# HEL-S-265 (Epididymis secretory protein Li 265), Homo sapiens [A0A0K0K1I0]

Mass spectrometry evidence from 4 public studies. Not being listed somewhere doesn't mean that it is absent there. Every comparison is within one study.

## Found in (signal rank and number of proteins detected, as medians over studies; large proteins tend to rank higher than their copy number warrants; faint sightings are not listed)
• coronary artery smooth muscle cells | rank 150 of 3800 (1 study)
• mitral valve | rank 170 of 780 (1 study)
• liver microtissues | rank 320 of 1300 (1 study)

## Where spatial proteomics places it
• cytosol | HEK293 cells